Fibronectin (JEQ12_009821) in Ovis aries [A0A6P3E1Q0]

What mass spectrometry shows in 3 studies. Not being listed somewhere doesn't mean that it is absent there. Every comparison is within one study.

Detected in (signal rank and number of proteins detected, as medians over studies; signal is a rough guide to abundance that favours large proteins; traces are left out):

- lymphatic muscle cells: rank 95 of 770 (1 study)
- liver: rank 400 of 4800 (1 study)

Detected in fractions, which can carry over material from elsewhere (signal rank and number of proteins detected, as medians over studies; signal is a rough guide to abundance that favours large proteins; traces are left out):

- amniotic epithelial cells, culture medium: rank 1 of 2400 (1 study)
- amniotic epithelial cells, microvesicle-depleted culture medium: rank 1 of 2100 (1 study)